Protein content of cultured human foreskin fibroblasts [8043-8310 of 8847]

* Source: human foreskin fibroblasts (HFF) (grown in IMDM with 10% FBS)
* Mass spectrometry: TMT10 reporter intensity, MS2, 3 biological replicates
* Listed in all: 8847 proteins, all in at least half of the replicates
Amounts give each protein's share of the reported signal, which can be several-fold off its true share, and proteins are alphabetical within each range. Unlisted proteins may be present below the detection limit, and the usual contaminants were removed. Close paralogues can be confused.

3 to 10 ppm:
* A0A1W2PRW1
* ABHD2 Monoacylglycerol lipase ABHD2 [P08910]
* ACTMAP Actin maturation protease [Q5BKX5]
* ADGRG1 Adhesion G-protein coupled receptor G1 [Q9Y653]
* AFAP1L1 Actin filament-associated protein 1-like 1 [Q8TED9]
* AGMAT Guanidino acid hydrolase, mitochondrial [Q9BSE5]
* AMMECR1L AMMECR1-like protein [Q6DCA0]
* ANKRD13C Ankyrin repeat domain-containing protein 13C [Q8N6S4]
* APOBEC3B DNA dC->dU-editing enzyme APOBEC-3B [Q9UH17]
* ARL6IP6 ADP-ribosylation factor-like protein 6-interacting protein 6 [Q8N6S5]
* ARMCX5 Armadillo repeat-containing X-linked protein 5 [Q6P1M9]
* ARPIN Arpin [Q7Z6K5]
* ARSK Arylsulfatase K [Q6UWY0]
* AXIN1 Axin-1 [O15169]
* B4GAT1 Beta-1,4-glucuronyltransferase 1 [O43505]
* BANP Protein BANP [Q8N9N5]
* BCL7B B-cell CLL/lymphoma 7 protein family member B [Q9BQE9]
* BRWD1 Bromodomain and WD repeat-containing protein 1 [Q9NSI6]
* C1orf21 Uncharacterized protein C1orf21 [Q9H246]
* C1RL Complement C1r subcomponent-like protein [Q9NZP8]
* CARD8 Caspase recruitment domain-containing protein 8 [Q9Y2G2]
* CASP1/CARD16 Caspase-1 [P29466]
* CCDC102A Coiled-coil domain-containing protein 102A [Q96A19]
* CCDC106 Coiled-coil domain-containing protein 106 [Q9BWC9]
* CCDC32 Coiled-coil domain-containing protein 32 [Q9BV29]
* CENPL Centromere protein L [Q8N0S6]
* CENPVL3/CENPVL2/CENPVL1 Centromere protein V-like protein 3 [A0A0U1RRI6]
* CEP152 Centrosomal protein of 152 kDa [O94986]
* CHST12 Carbohydrate sulfotransferase 12 [Q9NRB3]
* CHST6/CHST5 Carbohydrate sulfotransferase 6 [Q9GZX3]
* CIBAR1 CBY1-interacting BAR domain-containing protein 1 [A1XBS5]
* CLGN Calmegin [O14967]
* CLIC6 Chloride intracellular channel protein 6 [Q96NY7]
* CLYBL Citramalyl-CoA lyase, mitochondrial [Q8N0X4]
* CMC4 Cx9C motif-containing protein 4 [P56277]
* CNTNAP3/CNTNAP3B Contactin-associated protein-like 3 [Q9BZ76]
* COA4 Cytochrome c oxidase assembly factor 4 homolog, mitochondrial [Q9NYJ1]
* COL8A1 Collagen alpha-1(VIII) chain [P27658]
* COQ4 Ubiquinone biosynthesis protein COQ4 homolog, mitochondrial [Q9Y3A0]
* CSF1 Macrophage colony-stimulating factor 1 [P09603]
* DCAF12L1 DDB1- and CUL4-associated factor 12-like protein 1 [Q5VU92]
* DCP2 m7GpppN-mRNA hydrolase [Q8IU60]
* DCUN1D4 DCN1-like protein 4 [Q92564]
* DENND4A C-myc promoter-binding protein [Q7Z401]
* DGCR2 Integral membrane protein DGCR2/IDD [P98153]
* DIRAS1 GTP-binding protein Di-Ras1 [O95057]
* DLX3 Homeobox protein DLX-3 [O60479]
* DNAJC24 DnaJ homolog subfamily C member 24 [Q6P3W2]
* DOCK2 Dedicator of cytokinesis protein 2 [Q92608]
* DTWD2 tRNA-uridine aminocarboxypropyltransferase 2 [Q8NBA8]
* DTX2 Probable E3 ubiquitin-protein ligase DTX2 [Q86UW9]
* DYNLT2B Dynein light chain Tctex-type protein 2B [Q8WW35]
* E2F3 Transcription factor E2F3 [O00716]
* EEIG1 Early estrogen-induced gene 1 protein [Q5T9C2]
* EFCAB7 EF-hand calcium-binding domain-containing protein 7 [A8K855]
* EFS Embryonal Fyn-associated substrate [O43281]
* EIF2AK1 Eukaryotic translation initiation factor 2-alpha kinase 1 [Q9BQI3]
* EIF4E3 Eukaryotic translation initiation factor 4E type 3 [Q8N5X7]
* ENTR1 Endosome-associated-trafficking regulator 1 [Q96C92]
* FAM118A Protein FAM118A [Q9NWS6]
* FAM161A Protein FAM161A [Q3B820]
* FAN1 Fanconi-associated nuclease 1 [Q9Y2M0]
* FANCL E3 ubiquitin-protein ligase FANCL [Q9NW38]
* FBP1 Fructose-1,6-bisphosphatase 1 [P09467]
* FBXL7 F-box/LRR-repeat protein 7 [Q9UJT9]
* FBXO44 F-box only protein 44 [Q9H4M3]
* FBXW4 F-box/WD repeat-containing protein 4 [P57775]
* FBXW8 F-box/WD repeat-containing protein 8 [Q8N3Y1]
* FEM1A Protein fem-1 homolog A [Q9BSK4]
* FEM1C Protein fem-1 homolog C [Q96JP0]
* FEZ1 Fasciculation and elongation protein zeta-1 [Q99689]
* FGFBP3 Fibroblast growth factor-binding protein 3 [Q8TAT2]
* GALNT14 Polypeptide N-acetylgalactosaminyltransferase 14 [Q96FL9]
* GAS2L1 GAS2-like protein 1 [Q99501]
* GAS2L3 GAS2-like protein 3 [Q86XJ1]
* GFOD2 Glucose-fructose oxidoreductase domain-containing protein 2 [Q3B7J2]
* GKAP1 G kinase-anchoring protein 1 [Q5VSY0]
* GLB1L Beta-galactosidase-1-like protein [Q6UWU2]
* GNAI1 Guanine nucleotide-binding protein G(i) subunit alpha-1 [P63096]
* GPAT3 Glycerol-3-phosphate acyltransferase 3 [Q53EU6]
* GPN3 GPN-loop GTPase 3 [Q9UHW5]
* GPSM2 G-protein-signaling modulator 2 [P81274]
* GSTM4 Glutathione S-transferase Mu 4 [Q03013]
* HJURP Holliday junction recognition protein [Q8NCD3]
* ID3 DNA-binding protein inhibitor ID-3 [Q02535]
* IQCB1 IQ calmodulin-binding motif-containing protein 1 [Q15051]
* JRK Jerky protein homolog [O75564]
* KCTD1 BTB/POZ domain-containing protein KCTD1 [Q719H9]
* KCTD20 BTB/POZ domain-containing protein KCTD20 [Q7Z5Y7]
* KIFC3 Kinesin-like protein KIFC3 [Q9BVG8]
* KIZ Centrosomal protein kizuna [Q2M2Z5]
* KLC3 Kinesin light chain 3 [Q6P597]
* KLHDC2 Kelch domain-containing protein 2 [Q9Y2U9]
* LRIG1 Leucine-rich repeats and immunoglobulin-like domains protein 1 [Q96JA1]
* LTO1 Protein LTO1 homolog [Q8WV07]
* MAGEL2 MAGE-like protein 2 [Q9UJ55]
* MAN2A2 Alpha-mannosidase 2x [P49641]
* MAPDA N6-Methyl-AMP deaminase [Q6DHV7]
* MAPK12 Mitogen-activated protein kinase 12 [P53778]
* MARVELD2 MARVEL domain-containing protein 2 [Q8N4S9]
* MB Myoglobin [P02144]
* MBIP MAP3K12-binding inhibitory protein 1 [Q9NS73]
* MCOLN1 Mucolipin-1 [Q9GZU1]
* MED21 Mediator of RNA polymerase II transcription subunit 21 [Q13503]
* MFHAS1 Malignant fibrous histiocytoma-amplified sequence 1 [Q9Y4C4]
* MID2 Probable E3 ubiquitin-protein ligase MID2 [Q9UJV3]
* MLXIP MLX-interacting protein [Q9HAP2]
* MSANTD2 Myb/SANT-like DNA-binding domain-containing protein 2 [Q6P1R3]
* MTFR1L Mitochondrial fission regulator 1-like [Q9H019]
* MZT1 Mitotic-spindle organizing protein 1 [Q08AG7]
* NAA20 N-alpha-acetyltransferase 20 [P61599]
* NATD1 Protein NATD1 [Q8N6N6]
* NCCRP1 F-box only protein 50 [Q6ZVX7]
* NCKAP5L Nck-associated protein 5-like [Q9HCH0]
* NDUFAF5 Arginine-hydroxylase NDUFAF5, mitochondrial [Q5TEU4]
* NGEF Ephexin-1 [Q8N5V2]
* NINL Ninein-like protein [Q9Y2I6]
* NKAPD1 Uncharacterized protein NKAPD1 [Q6ZUT1]
* NME6 Nucleoside diphosphate kinase 6 [O75414]
* NMRK1 Nicotinamide riboside kinase 1 [Q9NWW6]
* NPHP4 Nephrocystin-4 [O75161]
* NRG1 Pro-neuregulin-1, membrane-bound isoform [Q02297]
* NTAQ1 Protein N-terminal glutamine amidohydrolase [Q96HA8]
* ORM1 Alpha-1-acid glycoprotein 1 [P02763]
* ORMDL3 ORM1-like protein 3 [Q8N138]
* OSGEPL1 tRNA N6-adenosine threonylcarbamoyltransferase, mitochondrial [Q9H4B0]
* PANX1 Pannexin-1 [Q96RD7]
* PARD6G Partitioning defective 6 homolog gamma [Q9BYG4]
* PCDH11X/PCDH11Y Protocadherin-11 X-linked [Q9BZA7]
* PCDHA11/PCDHA12/PCDHA1/… Protocadherin alpha-11 [Q9Y5I1]
* PCDHGB4 Protocadherin gamma-B4 [Q9UN71]
* PCSK9 Proprotein convertase subtilisin/kexin type 9 [Q8NBP7]
* PDK2 [Pyruvate dehydrogenase (acetyl-transferring)] kinase isozyme 2, mitochondrial [Q15119]
* PDZD2 PDZ domain-containing protein 2 [O15018]
* PGS1 CDP-diacylglycerol--glycerol-3-phosphate 3-phosphatidyltransferase, mitochondrial [Q32NB8]
* PHAF1 Phagosome assembly factor 1 [Q9BSU1]
* PHTF2 Protein PHTF2 [Q8N3S3]
* PIAS2 E3 SUMO-protein ligase PIAS2 [O75928]
* PIGX GPI alpha-1,4-mannosyltransferase I, stabilizing subunit [Q8TBF5]
* PIK3C2B Phosphatidylinositol 4-phosphate 3-kinase C2 domain-containing subunit beta [O00750]
* PMAIP1 Phorbol-12-myristate-13-acetate-induced protein 1 [Q13794]
* PNMA8B Paraneoplastic antigen-like protein 8B [Q9ULN7]
* PPM1L Protein phosphatase 1L [Q5SGD2]
* PPP1R15B Protein phosphatase 1 regulatory subunit 15B [Q5SWA1]
* PPP2R3B Serine/threonine-protein phosphatase 2A regulatory subunit B'' subunit beta [Q9Y5P8]
* PRDM15 PR domain zinc finger protein 15 [P57071]
* PROS1 Vitamin K-dependent protein S [P07225]
* PRPF40B Pre-mRNA-processing factor 40 homolog B [Q6NWY9]
* PSMG3 Proteasome assembly chaperone 3 [Q9BT73]
* RAB33B Ras-related protein Rab-33B [Q9H082]
* RAB38 Ras-related protein Rab-38 [P57729]
* RAB40C/RAB40B Ras-related protein Rab-40C [Q96S21]
* RFFL E3 ubiquitin-protein ligase rififylin [Q8WZ73]
* RFX3 Transcription factor RFX3 [P48380]
* RFX7 DNA-binding protein RFX7 [Q2KHR2]
* RNF167 E3 ubiquitin-protein ligase RNF167 [Q9H6Y7]
* RNF8 E3 ubiquitin-protein ligase RNF8 [O76064]
* RPP25 Ribonuclease P protein subunit p25 [Q9BUL9]
* RSAD1 Radical S-adenosyl methionine domain-containing protein 1, mitochondrial [Q9HA92]
* RTEL1 Regulator of telomere elongation helicase 1 [Q9NZ71]
* RWDD2A RWD domain-containing protein 2A [Q9UIY3]
* SDHAF4 Succinate dehydrogenase assembly factor 4, mitochondrial [Q5VUM1]
* SEC61A2 Protein transport protein Sec61 subunit alpha isoform 2 [Q9H9S3]
* SEMA3F Semaphorin-3F [Q13275]
* SERPINF1 Pigment epithelium-derived factor [P36955]
* SFXN5 Sideroflexin-5 [Q8TD22]
* SGSM3 Small G protein signaling modulator 3 [Q96HU1]
* SH2D3A SH2 domain-containing protein 3A [Q9BRG2]
* SH2D5 SH2 domain-containing protein 5 [Q6ZV89]
* SHANK2 [C9JFP8]
* SHB SH2 domain-containing adapter protein B [Q15464]
* SIRT3 NAD-dependent protein deacetylase sirtuin-3, mitochondrial [Q9NTG7]
* SIRT6 NAD-dependent protein deacylase sirtuin-6 [Q8N6T7]
* SIRT7 NAD-dependent protein deacetylase sirtuin-7 [Q9NRC8]
* SLC1A4 Neutral amino acid transporter A [P43007]
* SLC25A25 Mitochondrial adenyl nucleotide antiporter SLC25A25 [Q6KCM7]
* SLC25A44 Solute carrier family 25 member 44 [Q96H78]
* SLC2A12 Solute carrier family 2, facilitated glucose transporter member 12 [Q8TD20]
* SLC39A11 Zinc transporter ZIP11 [Q8N1S5]
* SLC43A3 Equilibrative nucleobase transporter 1 [Q8NBI5]
* SLC45A4 Solute carrier family 45 member 4 [Q5BKX6]
* SLC7A4 Cationic amino acid transporter 4 [O43246]
* SLCO4C1 Solute carrier organic anion transporter family member 4C1 [Q6ZQN7]
* SNX25 Sorting nexin-25 [Q9H3E2]
* SPATA13 Spermatogenesis-associated protein 13 [Q96N96]
* SPIN3 Spindlin-3 [Q5JUX0]
* SRPX Sushi repeat-containing protein SRPX [P78539]
* SRSF8 Serine/arginine-rich splicing factor 8 [Q9BRL6]
* ST6GAL1 Beta-galactoside alpha-2,6-sialyltransferase 1 [P15907]
* STING1 Stimulator of interferon genes protein [Q86WV6]
* STK17A Serine/threonine-protein kinase 17A [Q9UEE5]
* STK36 Serine/threonine-protein kinase 36 [Q9NRP7]
* SUSD5 Sushi domain-containing protein 5 [O60279]
* TAF5L TAF5-like RNA polymerase II p300/CBP-associated factor-associated factor 65 kDa subunit 5L [O75529]
* TCTN2 Tectonic-2 [Q96GX1]
* TEDC2 Tubulin epsilon and delta complex protein 2 [Q7L2K0]
* TENT2 Poly(A) RNA polymerase GLD2 [Q6PIY7]
* TEX30 Testis-expressed protein 30 [Q5JUR7]
* THAP9 DNA transposase THAP9 [Q9H5L6]
* TIMM10B Mitochondrial import inner membrane translocase subunit Tim10 B [Q9Y5J6]
* TNFRSF1B Tumor necrosis factor receptor superfamily member 1B [P20333]
* TNFRSF8 Tumor necrosis factor receptor superfamily member 8 [P28908]
* TPD52L1 Tumor protein D53 [Q16890]
* TRIM62 E3 ubiquitin-protein ligase TRIM62 [Q9BVG3]
* TRMT44 Probable tRNA (uracil-O(2)-)-methyltransferase [Q8IYL2]
* TRNP1 TMF-regulated nuclear protein 1 [Q6NT89]
* TRPM4 Transient receptor potential cation channel subfamily M member 4 [Q8TD43]
* TUBE1 Tubulin epsilon chain [Q9UJT0]
* TUSC1 Tumor suppressor candidate gene 1 protein [Q2TAM9]
* USF1 Upstream stimulatory factor 1 [P22415]
* WDR83 WD repeat domain-containing protein 83 [Q9BRX9]
* XAGE2 X antigen family member 2 [Q96GT9]
* YBX2 Y-box-binding protein 2 [Q9Y2T7]
* YDJC Carbohydrate deacetylase [A8MPS7]
* YJU2B Probable splicing factor YJU2B [P13994]
* ZBTB34 Zinc finger and BTB domain-containing protein 34 [Q8NCN2]
* ZBTB46 Zinc finger and BTB domain-containing protein 46 [Q86UZ6]
* ZBTB8A Zinc finger and BTB domain-containing protein 8A [Q96BR9]
* ZBTB9 Zinc finger and BTB domain-containing protein 9 [Q96C00]
* ZFP62 Zinc finger protein 62 homolog [Q8NB50]
* ZKSCAN4 Zinc finger protein with KRAB and SCAN domains 4 [Q969J2]
* ZNF320 Zinc finger protein 320 [A2RRD8]
* ZNF335 Zinc finger protein 335 [Q9H4Z2]
* ZNF35 Zinc finger protein 35 [P13682]
* ZNF362 Zinc finger protein 362 [Q5T0B9]
* ZNF430 Zinc finger protein 430 [Q9H8G1]
* ZNF444 Zinc finger protein 444 [Q8N0Y2]
* ZNF460 Zinc finger protein 460 [Q14592]
* ZNF503 Zinc finger protein 503 [Q96F45]
* ZNF511 Zinc finger protein 511 [Q8NB15]
* ZNF589 Zinc finger protein 589 [Q86UQ0]
* ZNF655 Zinc finger protein 655 [Q8N720]
* ZNF670 Zinc finger protein 670 [Q9BS34]
* ZNF689 Zinc finger protein 689 [Q96CS4]
* ZNF777 Zinc finger protein 777 [Q9ULD5]
* ZNF850 Zinc finger protein 850 [A8MQ14]

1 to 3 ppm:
* ACTR3B Actin-related protein 3B [Q9P1U1]
* ADGRG6 Adhesion G-protein coupled receptor G6 [Q86SQ4]
* ADPRH ADP-ribosylhydrolase ARH1 [P54922]
* AGGF1 Angiogenic factor with G patch and FHA domains 1 [Q8N302]
* APBA3 Amyloid-beta A4 precursor protein-binding family A member 3 [O96018]
* BIRC5 Baculoviral IAP repeat-containing protein 5 [O15392]
* CCNI Cyclin-I [Q14094]
* CDK14 Cyclin-dependent kinase 14 [O94921]
* CLDN10 Claudin-10 [P78369]
* DOLK Dolichol kinase [Q9UPQ8]
* DUSP1 Dual specificity protein phosphatase 1 [P28562]
* GPR50 Melatonin-related receptor [Q13585]
* KCNK5 Potassium channel subfamily K member 5 [O95279]
* KCNN2 Small conductance calcium-activated potassium channel protein 2 [Q9H2S1]
* KLHL21 Kelch-like protein 21 [Q9UJP4]
* MAN1C1 Mannosyl-oligosaccharide 1,2-alpha-mannosidase IC [Q9NR34]
* MATN3 Matrilin-3 [O15232]
* MCF2L Guanine nucleotide exchange factor DBS [O15068]
* MED28 Mediator of RNA polymerase II transcription subunit 28 [Q9H204]
* METAP1D Methionine aminopeptidase 1D, mitochondrial [Q6UB28]
* MEX3C RNA-binding E3 ubiquitin-protein ligase MEX3C [Q5U5Q3]
* NOL3 Nucleolar protein 3 [O60936]
* NSUN4 5-cytosine rRNA methyltransferase NSUN4 [Q96CB9]
* PPCDC Phosphopantothenoylcysteine decarboxylase [Q96CD2]
* PSEN2 Presenilin-2 [P49810]
* RARG Retinoic acid receptor gamma [P13631]
* SLC5A3 Sodium/myo-inositol cotransporter [P53794]
* SUV39H2 Histone-lysine N-methyltransferase SUV39H2 [Q9H5I1]
* TMLHE Trimethyllysine dioxygenase, mitochondrial [Q9NVH6]
* TVP23B/TVP23C Golgi apparatus membrane protein TVP23 homolog B [Q9NYZ1]
* ZNF69/ZNF439/ZNF440 Zinc finger protein 69 [Q9UC07]
* ZNRF1 E3 ubiquitin-protein ligase ZNRF1 [Q8ND25]